Mus musculus Nin, Ninein

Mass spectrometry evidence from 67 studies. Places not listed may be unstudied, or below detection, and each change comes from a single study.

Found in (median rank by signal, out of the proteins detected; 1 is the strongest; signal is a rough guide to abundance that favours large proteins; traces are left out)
γδT17 cells: rank 390 of 6100 (1 study)
cortical GFP-negative cells: rank 1200 of 3900 (2 studies, 1000 to 1300)
cardiomyocytes: rank 580 of 910 (1 study)
induced regulatory T cells: rank 1200 of 3800 (1 study)
Hoxb8-derived macrophages: rank 1500 of 4300 (1 study)
naive CD4+ T cells: rank 1600 of 4500 (1 study)
Ba/F3 cells: rank 1800 of 4900 (1 study)
fetal liver HSPCs: rank 1700 of 3800 (1 study)
E0771 cells: rank 2200 of 6000 (1 study)
bone marrow neutrophils: rank 1900 of 4200 (1 study)
late 1-cell embryo: rank 2300 of 5200 (2 studies, 2200 to 2400)
AML cells: rank 2400 of 5600 (1 study)
activated CD4+ T cells: rank 2200 of 4600 (2 studies, 1400 to 3000)
MII oocytes: rank 2400 of 5200 (2 studies)
T-cell blasts: rank 2200 of 4100 (1 study)
Th17 cells: rank 2600 of 6000 (1 study)
oocytes: rank 2000 of 3600 (4 studies, 910 to 3100)
full-grown oocytes: rank 2100 of 3800 (2 studies, 1900 to 2300)
blood progenitor cells: rank 3200 of 8300 (1 study)
bone marrow inflammatory monocytes: rank 3000 of 6700 (1 study)
late 2-cell embryo: rank 2800 of 5200 (2 studies, 2600 to 2900)
glomeruli: rank 3800 of 9700 (1 study)
CD4+ T cells: rank 3500 of 7100 (3 studies, 2300 to 4800)
bone marrow-derived macrophages: rank 3500 of 7000 (2 studies, 3000 to 3900)
kidney glomerulus: rank 3900 of 8800 (1 study)
spinal cord macrophages: rank 3800 of 8400 (1 study)
mast cells: rank 3500 of 6600 (1 study)
microglia: rank 3800 of 7400 (3 studies, 2800 to 4400)
femur: rank 3500 of 6200 (1 study)
pelvis: rank 3500 of 6100 (1 study)
forearm bone: rank 3500 of 6400 (1 study)
T cells: rank 3500 of 6100 (1 study)
embryonic stem cells: rank 3400 of 5700 (2 studies, 3000 to 3800)
blood myeloid cells: rank 3600 of 6000 (1 study)
IMG microglial cells: rank 4300 of 8100 (1 study)
thymus: rank 4300 of 8000 (1 study)
lymph node T cells: rank 4000 of 7000 (1 study)
anterior presomitic mesoderm: rank 4400 of 7800 (1 study)
ML-1 cells: rank 4300 of 7000 (1 study)
B cells: rank 4300 of 7000 (2 studies, 4200 to 4500)
CD8+ T cells: rank 4400 of 6900 (6 studies, 2500 to 5100)
posterior presomitic mesoderm: rank 4800 of 7800 (1 study)
forebrain: rank 5000 of 7600 (1 study)
somites: rank 5300 of 7800 (1 study)
lung: rank 6300 of 9700 (1 study)

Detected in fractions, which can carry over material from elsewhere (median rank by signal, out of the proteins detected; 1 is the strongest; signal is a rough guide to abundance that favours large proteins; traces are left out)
striatum, synaptic membranes: rank 340 of 3000 (1 study)
hippocampus, synaptic membranes: rank 560 of 2900 (1 study)
prefrontal cortex, synaptic membranes: rank 580 of 3100 (1 study)
cerebellum, synaptic membranes: rank 800 of 3000 (1 study)
bone marrow, cytoplasm: rank 2200 of 7300 (1 study)

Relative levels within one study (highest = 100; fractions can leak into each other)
late 1-cell embryo 100, MII oocytes 83, late 2-cell embryo 61, 4-cell embryo 51, down to blastocyst 16

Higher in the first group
mouse Ba/F3 cells expressing FLT3-ITD with the insertion in the juxtamembrane domain | quizartinib (24 h) vs untreated | 1.8× (n=4)
forepaws of mice | RDEB vs wild type, 3-4 weeks old | 5.3× (n=3)
oocytes isolated from mouse ovaries | postnatal day 15 vs day 10 | 1.9× (n=6)
oocytes isolated from mouse ovaries | postnatal day 21 vs day 15 | 1.7× (n=6)
mouse RAW 264.7 macrophage cells | LPS (24 h) vs untreated | 2× (n=3)
subcutaneous white adipose tissue of male C57BL/6J mice | cold (5 °C) vs thermoneutral (30 °C), 3 weeks | 6.9× (n=5)

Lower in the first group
primary B cells from mouse lymph nodes, activated in culture | LPS + IL-4 stimulation vs naive | 5.3× (n=3)
primary B cells from mouse lymph nodes | activated vs naive | 5.7× (n=3)
CD19+ B cells sorted from lymph nodes of adult C57BL/6 mice | LPS and IL-4 (24 h) vs naive | 1.9× (n=3)
B cells purified from lymph nodes of adult C57BL/6 mice | anti-CD40 (40 h) vs naive | 5.2× (n=3)
B cells purified from lymph nodes of adult C57BL/6 mice | anti-CD40 + IL-4 (40 h) vs naive | 6.6× (n=3)
B cells purified from lymph nodes of adult C57BL/6 mice | anti-IgM (40 h) vs naive | 5.7× (n=3)
B cells purified from lymph nodes of adult C57BL/6 mice | anti-IgM + anti-CD40 (40 h) vs naive | 10× (n=3); this study has 2 more such comparisons
blastocysts from C57BL/6J female x PWK/PhJ male mice, cultured in vitro from 8-cell embryos vs full-grown oocytes of C57BL/6J female mice | blastocyst vs full-grown oocyte | quantified only in Full-grown oocyte (n=2)
membrane fraction of bone marrow cells from INR leukemic mice co-cultured with bone marrow endothelial cells | Compound 27 Elovl1 inhibitor (7 days) vs vehicle | 1.7× (n=3)
primary CD4+ T cells from mice transduced with an empty vector | CD3/CD28 activation for 24 h vs non-stimulated, empty vector | 2.4× (n=4)
primary CD4+ T cells from mice transduced with an empty vector | CD3/CD28 activation for 48 h vs non-stimulated, empty vector | 2.1× (n=4)
CD8+ T cells from wild-type mice | CD3/CD28 stimulation for 48 h vs not stimulated, Foxk1 knockout | 2× (n=4)
mouse oocytes and preimplantation embryos | late 2-cell embryo vs late 1-cell embryo | 1.6× (n=3)
livers of adult female mice after 24 h fasting | hepatocyte Tsc1 knockout vs wild type | 1.6× (n=4)
livers of adult female mice after 24 h fasting | hepatocyte Tsc1 knockout with RagA GTP vs wild type | 2.2× (n=4)
cultured primary mouse mast cells | IgE and IL-4 vs untreated | 1.7× (n=4)
cultured primary mouse mast cells | IL-4 and IL-33 vs untreated | 1.7× (n=4)
cultured primary mouse mast cells | IgE, IL-4 and IL-33 vs untreated | 1.9× (n=4)
allograft tumors of mouse melanoma cells grown in C57BL/6 mice | Ndufs4 knockout vs non-targeting control | 1.4× (n=4)
oocyte-like cells (mini-oocytes) induced in culture from mouse embryonic stem cells vs fully grown oocytes collected from ovaries of mice | 4F mini-oocytes (day 21) vs in vivo fully grown oocytes | 5.3× (n=3)
oocyte-like cells (mini-oocytes) induced in culture from mouse embryonic stem cells vs fully grown oocytes collected from ovaries of mice | 8F mini-oocytes (day 21) vs in vivo fully grown oocytes | 6.4× (n=3)
oocytes isolated from mouse ovaries | postnatal day 5 vs day 2 | 1.8× (n=6)
oocytes isolated from mouse ovaries | postnatal day 10 vs day 5 | 2× (n=6)

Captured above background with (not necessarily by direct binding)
streptavidin pull-downs from mouse cells expressing ectromelia virus C15 protein constructs | C15-TurboID proximity labeling vs 802-TurboID control | 2.4× (n=5)

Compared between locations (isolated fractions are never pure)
Mus musculus synaptic membranes | cerebellum vs hippocampus, males | 1.5× lower (n=4)
Mus musculus | GFP-positive interneurons vs GFP-negative cells, both from sham mice | 2.5× higher (n=6)
Mus musculus | GFP-positive interneurons vs GFP-negative cells, both sham | 1.8× lower (n=6)
Mus musculus T-cell blasts | CD8+ vs CD4+ T-cell blast lysate | 2.1× lower (n=3)

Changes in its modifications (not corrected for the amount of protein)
S1186 phosphorylation (Q61043): mouse Ba/F3 pro-B cells expressing JAK2 | ruxolitinib and EPO vs EPO alone, wild-type JAK2 | 1.8× higher (n=4)
S1189 phosphorylation (Q61043): mouse 3T3-L1 adipocytes differentiated in culture | dexamethasone vs untreated, both insulin-stimulated | 1.9× higher (n=4)
S1189 phosphorylation (Q61043): mouse Ba/F3 pro-B cells expressing JAK2 | EPO vs untreated, wild-type JAK2 | 1.7× lower (n=4)
S1189 phosphorylation (Q61043): mouse Ba/F3 pro-B cells expressing JAK2 | ruxolitinib and EPO vs EPO alone, wild-type JAK2 | 1.8× higher (n=4)